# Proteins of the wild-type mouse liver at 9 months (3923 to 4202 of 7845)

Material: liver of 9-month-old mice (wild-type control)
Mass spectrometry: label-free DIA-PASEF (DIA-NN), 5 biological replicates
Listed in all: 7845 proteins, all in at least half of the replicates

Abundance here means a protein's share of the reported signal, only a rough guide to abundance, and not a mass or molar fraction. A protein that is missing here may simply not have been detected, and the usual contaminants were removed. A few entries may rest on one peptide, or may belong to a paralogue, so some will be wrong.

| Rank | Gene | Description | Amount (ppm) | Seen in |
| --- | --- | --- | --- | --- |
| 3923 | Celf2 | CUGBP Elav-like family member 2 | 14 | 5/5 |
| 3924 | Stim2 | Stromal interaction molecule 2 | 14 | 5/5 |
| 3925 | Ylpm1 | YLP motif-containing protein 1 | 14 | 5/5 |
| 3926 | Wdr37 | WD repeat-containing protein 37 | 14 | 5/5 |
| 3927 | Tor1a | Torsin-1A | 14 | 5/5 |
| 3928 | Ssr3 | Translocon-associated protein subunit gamma | 14 | 5/5 |
| 3929 | Bet1 | BET1 homolog | 14 | 5/5 |
| 3930 | Plpp3 | Phospholipid phosphatase 3 | 14 | 5/5 |
| 3931 | Ctss | Cathepsin S | 14 | 5/5 |
| 3932 | Chmp1b1 | Charged multivesicular body protein 1B1 | 14 | 5/5 |
| 3933 | Gprin3 | G protein-regulated inducer of neurite outgrowth 3 | 14 | 5/5 |
| 3934 | Arhgap5 | Rho GTPase-activating protein 5 | 14 | 5/5 |
| 3935 | Bak1 | Bcl-2 homologous antagonist/killer | 14 | 5/5 |
| 3936 | Seh1l | Nucleoporin SEH1 | 14 | 5/5 |
| 3937 | Cpsf7 | Cleavage and polyadenylation specificity factor subunit 7 | 14 | 5/5 |
| 3938 | Cdk6 | Cyclin-dependent kinase 6 | 14 | 5/5 |
| 3939 | Lsm7 | U6 snRNA-associated Sm-like protein LSm7 | 14 | 5/5 |
| 3940 | Atp6v1g1 | V-type proton ATPase subunit G 1 | 14 | 5/5 |
| 3941 | Ccz1 | Vacuolar fusion protein CCZ1 homolog | 14 | 5/5 |
| 3942 | U2af1 | Splicing factor U2AF 35 kDa subunit | 14 | 5/5 |
| 3943 | Atad2b | ATPase family, AAA domain containing 2B | 14 | 5/5 |
| 3944 | Gtf2f2 | General transcription factor IIF subunit 2 | 14 | 5/5 |
| 3945 | Kank1 | KN motif and ankyrin repeat domains 1 | 14 | 5/5 |
| 3946 | Tbl3 | Transducin beta-like protein 3 | 14 | 5/5 |
| 3947 | Akap8 | A-kinase anchor protein 8 | 14 | 5/5 |
| 3948 | Cyfip2 | Cytoplasmic FMR1-interacting protein 2 | 14 | 5/5 |
| 3949 | Eif2s3y | Eukaryotic translation initiation factor 2 subunit 3, Y-linked | 14 | 5/5 |
| 3950 | Akt1 | RAC-alpha serine/threonine-protein kinase | 14 | 5/5 |
| 3951 | Ptgr1 | Prostaglandin reductase 1 | 14 | 5/5 |
| 3952 | Dio1 | Type I iodothyronine deiodinase | 14 | 5/5 |
| 3953 | Wdr45 | WD repeat domain phosphoinositide-interacting protein 4 | 14 | 5/5 |
| 3954 | Lyar | Cell growth-regulating nucleolar protein | 13 | 5/5 |
| 3955 | Ppp1r8 | Nuclear inhibitor of protein phosphatase 1 | 13 | 5/5 |
| 3956 | Bloc1s5 | Biogenesis of lysosome-related organelles complex 1 subunit 5 | 13 | 5/5 |
| 3957 | Mrpl2 | Large ribosomal subunit protein uL2m | 13 | 5/5 |
| 3958 | Saa4 | Serum amyloid A-4 protein | 13 | 5/5 |
| 3959 | Rnf31 | E3 ubiquitin-protein ligase RNF31 | 13 | 5/5 |
| 3960 | Sil1 | Nucleotide exchange factor SIL1 | 13 | 5/5 |
| 3961 | Carm1 | Histone-arginine methyltransferase CARM1 | 13 | 5/5 |
| 3962 | Gatad2a | Transcriptional repressor p66 alpha | 13 | 5/5 |
| 3963 | Cdc42ep1 | Cdc42 effector protein 1 | 13 | 5/5 |
| 3964 | Rpl3l | Large ribosomal subunit protein uL3-like | 13 | 3/5 |
| 3965 | Scyl1 | N-terminal kinase-like protein | 13 | 5/5 |
| 3966 | Cd320 | CD320 antigen isoform 002 | 13 | 5/5 |
| 3967 | Smpd1 | Sphingomyelin phosphodiesterase | 13 | 5/5 |
| 3968 | Myo1g | Unconventional myosin-Ig | 13 | 5/5 |
| 3969 | Pus1 | Pseudouridylate synthase 1 homolog | 13 | 5/5 |
| 3970 | Gpkow | G-patch domain and KOW motifs-containing protein | 13 | 5/5 |
| 3971 | Nup58 | Nucleoporin p58/p45 | 13 | 5/5 |
| 3972 | Aldoc | Fructose-bisphosphate aldolase C | 13 | 5/5 |
| 3973 | Tysnd1 | Peroxisomal leader peptide-processing protease | 13 | 5/5 |
| 3974 | Tcap | Telethonin | 13 | 4/5 |
| 3975 | Alox12 | Polyunsaturated fatty acid lipoxygenase ALOX12 | 13 | 5/5 |
| 3976 | Atp2b4 | Plasma membrane calcium-transporting ATPase 4 | 13 | 5/5 |
| 3977 | Mkrn2 | E3 ubiquitin-protein ligase makorin-2 | 13 | 5/5 |
| 3978 | Mmrn2 | Multimerin-2 | 13 | 5/5 |
| 3979 | Gnaq | Guanine nucleotide-binding protein G(q) subunit alpha | 13 | 5/5 |
| 3980 | Impdh1 | Inosine-5'-monophosphate dehydrogenase 1 | 13 | 4/5 |
| 3981 | Dip2c | Dip2c protein | 13 | 5/5 |
| 3982 | Dpep1 | Dipeptidase 1 | 13 | 5/5 |
| 3983 | Serpina10 | Protein Z-dependent protease inhibitor | 13 | 5/5 |
| 3984 | Lcp2 | Lymphocyte cytosolic protein 2 | 13 | 5/5 |
| 3985 | Col15a1 | Collagen alpha-1(XV) chain | 13 | 5/5 |
| 3986 | Acot3 | Acyl-coenzyme A thioesterase 3 | 13 | 5/5 |
| 3987 | Cyp2c69 | Cytochrome P450, family 2, subfamily c, polypeptide 69 | 13 | 5/5 |
| 3988 | Pik3c2a | Phosphatidylinositol 4-phosphate 3-kinase C2 domain-containing subunit alpha | 13 | 5/5 |
| 3989 | Pfkfb2 | 6-phosphofructo-2-kinase/fructose-2,6-bisphosphatase 2 | 13 | 5/5 |
| 3990 | Nemf | Ribosome quality control complex subunit NEMF | 13 | 5/5 |
| 3991 | F6ZGI7 |  | 13 | 5/5 |
| 3992 | Luc7l3 | Luc7-like protein 3 | 13 | 5/5 |
| 3993 | Tnfaip8l1 | Tumor necrosis factor alpha-induced protein 8-like protein 1 | 13 | 5/5 |
| 3994 | Las1l | Ribosomal biogenesis protein LAS1L | 13 | 5/5 |
| 3995 | Ctr9 | RNA polymerase-associated protein CTR9 homolog | 13 | 5/5 |
| 3996 | Rpap3 | RNA polymerase II-associated protein 3 | 13 | 5/5 |
| 3997 | Tor1b | Torsin-1B | 13 | 5/5 |
| 3998 | Rnf20 | E3 ubiquitin-protein ligase BRE1A | 13 | 5/5 |
| 3999 | Ssu72 | RNA polymerase II subunit A C-terminal domain phosphatase SSU72 | 13 | 5/5 |
| 4000 | Irak4 | Interleukin-1 receptor-associated kinase 4 | 13 | 5/5 |
| 4001 | Ensa | Alpha-endosulfine | 13 | 5/5 |
| 4002 | Sf3a2 | Splicing factor 3A subunit 2 | 13 | 5/5 |
| 4003 | Srsf4 | Serine/arginine-rich splicing factor 4 | 13 | 5/5 |
| 4004 | Znrd2 | Protein ZNRD2 | 13 | 5/5 |
| 4005 | Cog4 | Conserved oligomeric Golgi complex subunit 4 | 13 | 5/5 |
| 4006 | Mrps26 | Small ribosomal subunit protein mS26 | 13 | 5/5 |
| 4007 | Itprid2 | Protein ITPRID2 | 13 | 5/5 |
| 4008 | Rrs1 | Ribosome biogenesis regulatory protein homolog | 13 | 5/5 |
| 4009 | mKIAA1769 | MKIAA1769 protein | 13 | 5/5 |
| 4010 | Scaf11 | SR-related CTD-associated factor 11 | 13 | 5/5 |
| 4011 | Aasdhppt | L-aminoadipate-semialdehyde dehydrogenase-phosphopantetheinyl transferase | 13 | 5/5 |
| 4012 | Mdn1 | Midasin | 13 | 5/5 |
| 4013 | Vps28 | Vacuolar protein sorting-associated protein 28 homolog | 13 | 5/5 |
| 4014 | Msh2 | DNA mismatch repair protein Msh2 | 13 | 5/5 |
| 4015 | Card19 | Caspase recruitment domain-containing protein 19 | 13 | 5/5 |
| 4016 | Nenf | Neudesin | 13 | 5/5 |
| 4017 | Nmt2 | Glycylpeptide N-tetradecanoyltransferase 2 | 13 | 5/5 |
| 4018 | Prpf31 | U4/U6 small nuclear ribonucleoprotein Prp31 | 13 | 5/5 |
| 4019 | Mre11 | Double-strand break repair protein MRE11 | 13 | 5/5 |
| 4020 | Fam98a | Protein FAM98A | 13 | 5/5 |
| 4021 | Sdf4 | 45 kDa calcium-binding protein | 13 | 5/5 |
| 4022 | Pdpr | Pyruvate dehydrogenase phosphatase regulatory subunit, mitochondrial | 13 | 5/5 |
| 4023 | Slco1a4 | Solute carrier organic anion transporter family member 1A4 | 13 | 5/5 |
| 4024 | Nckap1l | Nck-associated protein 1-like | 13 | 5/5 |
| 4025 | Rpap1 | RNA polymerase II-associated protein 1 | 13 | 5/5 |
| 4026 | Faf1 | FAS-associated factor 1 | 13 | 5/5 |
| 4027 | Klc1 | Kinesin light chain 1 | 13 | 5/5 |
| 4028 | Git1 | ARF GTPase-activating protein GIT1 | 13 | 5/5 |
| 4029 | Bnip3 | BCL2/adenovirus E1B 19 kDa protein-interacting protein 3 | 13 | 5/5 |
| 4030 | Uros | Uroporphyrinogen-III synthase | 13 | 5/5 |
| 4031 | Eln | Elastin | 13 | 4/5 |
| 4032 | Agps | Alkyldihydroxyacetonephosphate synthase, peroxisomal | 13 | 5/5 |
| 4033 | Spag7 | Sperm-associated antigen 7 | 13 | 5/5 |
| 4034 | Utp14a | U3 small nucleolar RNA-associated protein 14 homolog A | 13 | 5/5 |
| 4035 | Mcm2 | DNA replication licensing factor MCM2 | 13 | 5/5 |
| 4036 | Gtf3c1 | General transcription factor 3C polypeptide 1 | 13 | 5/5 |
| 4037 | Snrpd1 | Small nuclear ribonucleoprotein Sm D1 | 13 | 5/5 |
| 4038 | Epb41l3 | Band 4.1-like protein 3 | 13 | 5/5 |
| 4039 | Tsr2 | Pre-rRNA-processing protein TSR2 homolog | 13 | 5/5 |
| 4040 | Tmem167a | Protein kish-A | 13 | 5/5 |
| 4041 | Poglut3 | Protein O-glucosyltransferase 3 | 13 | 5/5 |
| 4042 | Arhgap4 | Rho GTPase activating protein 4 | 13 | 5/5 |
| 4043 | Shroom1 | Protein Shroom1 | 13 | 5/5 |
| 4044 | Renbp | N-acylglucosamine 2-epimerase | 13 | 5/5 |
| 4045 | Rbx1 | E3 ubiquitin-protein ligase RBX1 | 13 | 5/5 |
| 4046 | Slc12a4 | Solute carrier family 12 member 4 | 13 | 5/5 |
| 4047 | Chchd10 | CHCH domain-containing protein | 13 | 5/5 |
| 4048 | Pak1ip1 | p21-activated protein kinase-interacting protein 1 | 13 | 5/5 |
| 4049 | Vkorc1 | Vitamin K epoxide reductase complex subunit 1 | 13 | 5/5 |
| 4050 | Rwdd1 | RWD domain-containing protein 1 | 13 | 5/5 |
| 4051 | Eml3 | Echinoderm microtubule-associated protein-like 3 | 13 | 5/5 |
| 4052 | Kng2 | Kininogen 2 | 13 | 5/5 |
| 4053 | Ubqln4 | Ubiquilin-4 | 13 | 5/5 |
| 4054 | Copz2 | Coatomer subunit zeta-2 | 13 | 5/5 |
| 4055 | Tcea3 | Transcription elongation factor A protein 3 | 13 | 5/5 |
| 4056 | Paox | Peroxisomal N(1)-acetyl-spermine/spermidine oxidase | 13 | 5/5 |
| 4057 | Bcas2 | Pre-mRNA-splicing factor SPF27 | 13 | 5/5 |
| 4058 | Wdr48 | WD repeat-containing protein 48 | 13 | 5/5 |
| 4059 | Rxra | Retinoic acid receptor RXR-alpha | 13 | 5/5 |
| 4060 | Triobp | TRIO and F-actin-binding protein | 13 | 5/5 |
| 4061 | Mpdz | Multiple PDZ domain protein | 13 | 5/5 |
| 4062 | Acsl3 | Fatty acid CoA ligase Acsl3 | 13 | 5/5 |
| 4063 | Mmrn1 | Multimerin-1 | 13 | 5/5 |
| 4064 | Ergic3 | Endoplasmic reticulum-Golgi intermediate compartment protein 3 | 13 | 5/5 |
| 4065 | Ppp1r12b | Protein phosphatase 1 regulatory subunit 12B | 13 | 5/5 |
| 4066 | Cnn2 | Calponin-2 | 13 | 5/5 |
| 4067 | Ric8a | Chaperone Ric-8A | 13 | 5/5 |
| 4068 | Iws1 | Protein IWS1 homolog | 13 | 5/5 |
| 4069 | Pola1 | DNA polymerase alpha catalytic subunit | 13 | 4/5 |
| 4070 | Kank3 | KN motif and ankyrin repeat domain-containing protein 3 | 13 | 5/5 |
| 4071 | Nhlrc3 | NHL repeat-containing protein 3 | 13 | 5/5 |
| 4072 | Chmp3 | Charged multivesicular body protein 3 | 13 | 5/5 |
| 4073 | Gpc4 | Glypican-4 | 13 | 5/5 |
| 4074 | Arhgef10l | Rho guanine nucleotide exchange factor 10-like protein | 13 | 5/5 |
| 4075 | Vipas39 | Spermatogenesis-defective protein 39 homolog | 13 | 5/5 |
| 4076 | Ipo8 | Importin-8 | 13 | 5/5 |
| 4077 | Pcm1 | Pericentriolar material 1 protein | 13 | 5/5 |
| 4078 | Dgkz | Diacylglycerol kinase zeta | 13 | 5/5 |
| 4079 | Gnl3 | Guanine nucleotide-binding protein-like 3 | 13 | 5/5 |
| 4080 | Nes | Nestin | 13 | 5/5 |
| 4081 | Tsr1 | Pre-rRNA-processing protein TSR1 homolog | 13 | 5/5 |
| 4082 | Bmp2k | BMP-2-inducible protein kinase | 13 | 5/5 |
| 4083 | Vps9d1 | VPS9 domain-containing protein 1 | 13 | 5/5 |
| 4084 | Ptp4a1 | Protein tyrosine phosphatase type IVA 1 | 12 | 5/5 |
| 4085 | Virma | Protein virilizer homolog | 12 | 5/5 |
| 4086 | Epm2a | Laforin | 12 | 5/5 |
| 4087 | Osbpl9 | Oxysterol-binding protein-related protein 9 | 12 | 5/5 |
| 4088 | Bcat2 | Branched-chain-amino-acid aminotransferase, mitochondrial | 12 | 5/5 |
| 4089 | Ighv6-3 | Immunoglobulin heavy variable 6-3 | 12 | 5/5 |
| 4090 | Scaf8 | SR-related and CTD-associated factor 8 | 12 | 5/5 |
| 4091 | Gnb1 | Guanine nucleotide-binding protein G(I)/G(S)/G(T) subunit beta-1 | 12 | 5/5 |
| 4092 | Ddhd2 | Triacylglycerol hydrolase DDHD2 | 12 | 5/5 |
| 4093 | Tmem160 | Transmembrane protein 160 | 12 | 5/5 |
| 4094 | Gstp3 | Glutathione S-transferase | 12 | 5/5 |
| 4095 | Ubl5 | Ubiquitin-like protein 5 | 12 | 5/5 |
| 4096 | Ncf1 | Neutrophil cytosol factor 1 | 12 | 5/5 |
| 4097 | Unc93b1 | Protein unc-93 homolog B1 | 12 | 5/5 |
| 4098 | Lamtor1 | Ragulator complex protein LAMTOR1 | 12 | 5/5 |
| 4099 | Mrpl27 | Large ribosomal subunit protein bL27m | 12 | 5/5 |
| 4100 | Dcaf7 | DDB1- and CUL4-associated factor 7 | 12 | 5/5 |
| 4101 | Zcchc8 | Zinc finger CCHC domain-containing protein 8 | 12 | 5/5 |
| 4102 | Slc25a25 | Mitochondrial adenyl nucleotide antiporter SLC25A25 | 12 | 5/5 |
| 4103 | Ube2g2 | Ubiquitin-conjugating enzyme E2 G2 | 12 | 5/5 |
| 4104 | Odf2l | Outer dense fiber of sperm tails 2-like | 12 | 5/5 |
| 4105 | Atpaf2 | ATP synthase mitochondrial F1 complex assembly factor 2 | 12 | 5/5 |
| 4106 | Fabp7 | Fatty acid-binding protein, brain | 12 | 5/5 |
| 4107 | Naa16 | N-alpha-acetyltransferase 16, NatA auxiliary subunit | 12 | 5/5 |
| 4108 | Ctdp1 | RNA polymerase II subunit A C-terminal domain phosphatase | 12 | 5/5 |
| 4109 | Vps53 | Vacuolar protein sorting-associated protein 53 homolog | 12 | 5/5 |
| 4110 | Elovl6 | Very long chain fatty acid elongase 6 | 12 | 5/5 |
| 4111 | Igkv14-111 | Immunoglobulin kappa variable 14-111 | 12 | 5/5 |
| 4112 | Spen | Msx2-interacting protein | 12 | 5/5 |
| 4113 | Dffa | DNA fragmentation factor subunit alpha | 12 | 5/5 |
| 4114 | Mcmbp | Mini-chromosome maintenance complex-binding protein | 12 | 5/5 |
| 4115 | Cggbp1 | CGG triplet repeat-binding protein 1 | 12 | 5/5 |
| 4116 | Slc27a1 | Long-chain fatty acid transport protein 1 | 12 | 5/5 |
| 4117 | Tmem14c | Transmembrane protein 14C | 12 | 5/5 |
| 4118 | Trappc5 | Trafficking protein particle complex subunit 5 | 12 | 5/5 |
| 4119 | Fxr2 | RNA-binding protein FXR2 | 12 | 5/5 |
| 4120 | Heatr5b | HEAT repeat-containing protein 5B | 12 | 5/5 |
| 4121 | Sct | Secretin | 12 | 5/5 |
| 4122 | Mff | Mitochondrial fission factor | 12 | 5/5 |
| 4123 | Cdc16 | Cell division cycle protein 16 homolog | 12 | 5/5 |
| 4124 | Tesc | Calcineurin B homologous protein 3 | 12 | 5/5 |
| 4125 | Stx5 | Syntaxin-5 | 12 | 5/5 |
| 4126 | Pacs1 | Phosphofurin acidic cluster sorting protein 1 | 12 | 5/5 |
| 4127 | Mvd | Diphosphomevalonate decarboxylase | 12 | 5/5 |
| 4128 | Ilkap | Integrin-linked kinase-associated serine/threonine phosphatase 2C | 12 | 5/5 |
| 4129 | Rcn3 | Reticulocalbin-3 | 12 | 5/5 |
| 4130 | Elmo3 | Engulfment and cell motility protein 3 | 12 | 5/5 |
| 4131 | Acap2 | Arf-GAP with coiled-coil, ANK repeat and PH domain-containing protein 2 | 12 | 5/5 |
| 4132 | Abhd5 | 1-acylglycerol-3-phosphate O-acyltransferase ABHD5 | 12 | 5/5 |
| 4133 | Mocs3 | Adenylyltransferase and sulfurtransferase MOCS3 | 12 | 5/5 |
| 4134 | Anapc1 | Anaphase-promoting complex subunit 1 | 12 | 5/5 |
| 4135 | Src | Proto-oncogene tyrosine-protein kinase Src | 12 | 5/5 |
| 4136 | Dock4 | Dedicator of cytokinesis protein 4 | 12 | 5/5 |
| 4137 | Bco2 | Carotenoid-cleaving dioxygenase, mitochondrial | 12 | 5/5 |
| 4138 | Dock5 | Dedicator of cytokinesis protein 5 | 12 | 5/5 |
| 4139 | Cwc15 | Spliceosome-associated protein CWC15 homolog | 12 | 5/5 |
| 4140 | Neu1 | Sialidase-1 | 12 | 5/5 |
| 4141 | Higd1a | HIG1 domain family member 1A, mitochondrial | 12 | 5/5 |
| 4142 | Lpcat2 | Lysophosphatidylcholine acyltransferase 2 | 12 | 5/5 |
| 4143 | Ubap2 | Ubiquitin-associated protein 2 | 12 | 5/5 |
| 4144 | Eipr1 | EARP and GARP complex-interacting protein 1 | 12 | 5/5 |
| 4145 | Ndst1 | Bifunctional heparan sulfate N-deacetylase/N-sulfotransferase 1 | 12 | 5/5 |
| 4146 | Nectin2 | Nectin-2 | 12 | 5/5 |
| 4147 | Rab12 | Ras-related protein Rab-12 | 12 | 5/5 |
| 4148 | Fastkd2 | FAST kinase domain-containing protein 2, mitochondrial | 12 | 5/5 |
| 4149 | Fbxo4 | F-box only protein 4 | 12 | 5/5 |
| 4150 | Trex1 | Three-prime repair exonuclease 1 | 12 | 5/5 |
| 4151 | Rpa2 | Replication protein A 32 kDa subunit | 12 | 5/5 |
| 4152 | Bicd2 | Protein bicaudal D homolog 2 | 12 | 5/5 |
| 4153 | Map3k20 | Mitogen-activated protein kinase kinase kinase 20 | 12 | 5/5 |
| 4154 | Dip2b | Disco-interacting protein 2 homolog B | 12 | 5/5 |
| 4155 | Etv6 | Transcription factor ETV6 | 12 | 5/5 |
| 4156 | Tom1l1 | TOM1-like protein 1 | 12 | 5/5 |
| 4157 | Zranb2 | Zinc finger Ran-binding domain-containing protein 2 | 12 | 5/5 |
| 4158 | Snx7 | Sorting nexin-7 | 12 | 5/5 |
| 4159 | Chka | Choline kinase alpha | 12 | 5/5 |
| 4160 | Aamp | Angio-associated migratory cell protein | 12 | 5/5 |
| 4161 | Apoc4 | Apolipoprotein C-IV | 12 | 5/5 |
| 4162 | Smim12 | Small integral membrane protein 12 | 12 | 5/5 |
| 4163 | Cnpy4 | Protein canopy homolog 4 | 12 | 5/5 |
| 4164 | Trrap | Transformation/transcription domain-associated protein | 12 | 5/5 |
| 4165 | Cox16 | Cytochrome c oxidase assembly protein COX16 homolog, mitochondrial | 12 | 5/5 |
| 4166 | Mal2 | Protein MAL2 | 12 | 5/5 |
| 4167 | Fbln1 | Fibulin-1 | 12 | 5/5 |
| 4168 | Acnat1 | Acyl-coenzyme A amino acid N-acyltransferase 1 | 12 | 5/5 |
| 4169 | Map7d1 | MAP7 domain-containing protein 1 | 12 | 5/5 |
| 4170 | Tmem70 | Transmembrane protein 70, mitochondrial | 12 | 5/5 |
| 4171 | Nup35 | Nucleoporin NUP35 | 12 | 5/5 |
| 4172 | Sash1 | SAM and SH3 domain-containing protein 1 | 12 | 5/5 |
| 4173 | Hacd2 | Very-long-chain (3R)-3-hydroxyacyl-CoA dehydratase 2 | 12 | 5/5 |
| 4174 | Fyb1 | FYN-binding protein 1 | 12 | 5/5 |
| 4175 | Irgq | Immunity-related GTPase family Q protein | 12 | 5/5 |
| 4176 | Mtg1 | Mitochondrial ribosome-associated GTPase 1 | 12 | 5/5 |
| 4177 | Slc35a3 | UDP-N-acetylglucosamine transporter | 12 | 5/5 |
| 4178 | Cep170 | Centrosomal protein of 170 kDa | 12 | 5/5 |
| 4179 | Fpgs | Folylpolyglutamate synthase, mitochondrial | 12 | 5/5 |
| 4180 | Eloa | Elongin-A | 12 | 5/5 |
| 4181 | Ighv1-62-2 | Immunoglobulin heavy variable 1-62-2 | 12 | 5/5 |
| 4182 | Commd8 | COMM domain-containing protein 8 | 12 | 5/5 |
| 4183 | Ogn | Mimecan | 12 | 5/5 |
| 4184 | Chpt1 | Cholinephosphotransferase 1 | 12 | 5/5 |
| 4185 | Dpp8 | Dipeptidyl peptidase 8 | 12 | 5/5 |
| 4186 | Larp7 | La-related protein 7 | 12 | 5/5 |
| 4187 | Smyd5 | Protein-lysine N-trimethyltransferase SMYD5 | 12 | 5/5 |
| 4188 | Slc16a10 | Monocarboxylate transporter 10 | 12 | 5/5 |
| 4189 | Anks1a | Ankyrin repeat and SAM domain-containing protein 1A | 12 | 5/5 |
| 4190 | Ube2j1 | Ubiquitin-conjugating enzyme E2 J1 | 12 | 5/5 |
| 4191 | Arhgap25 | Rho GTPase-activating protein 25 | 12 | 5/5 |
| 4192 | Hopx | Homeodomain-only protein | 12 | 5/5 |
| 4193 | Pfdn5 | Prefoldin subunit 5 | 12 | 5/5 |
| 4194 | Tbc1d10a | TBC1 domain family member 10A | 12 | 5/5 |
| 4195 | Pdpk1 | 3-phosphoinositide-dependent protein kinase 1 | 12 | 5/5 |
| 4196 | Slc4a3 | Anion exchange protein 3 | 12 | 5/5 |
| 4197 | Sos1 | Son of sevenless homolog 1 | 12 | 5/5 |
| 4198 | Tnc | Tenascin | 12 | 5/5 |
| 4199 | Tfb1m | Dimethyladenosine transferase 1, mitochondrial | 12 | 5/5 |
| 4200 | Cbl | E3 ubiquitin-protein ligase CBL | 12 | 5/5 |
| 4201 | Jph2 | Junctophilin-2 | 12 | 5/5 |
| 4202 | Ppfibp2 | Liprin-beta-2 | 12 | 5/5 |